**Danio rerio dnase1l4.2 (Deoxyribonuclease) [Q6P4U8]**

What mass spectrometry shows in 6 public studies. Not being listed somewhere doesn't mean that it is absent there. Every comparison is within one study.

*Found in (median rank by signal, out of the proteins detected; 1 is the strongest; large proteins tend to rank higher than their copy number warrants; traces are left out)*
atrium — rank 1100 of 5300 (1 study)
ventricle — rank 1300 of 5000 (1 study)
gastrointestinal tract — rank 1200 of 1700 (1 study)
sperm — rank 2400 of 4700 (1 study)
liver — rank 2800 of 5200 (1 study)
embryo — rank 3600 of 7700 (1 study)
larva — rank 4100 of 6000 (1 study)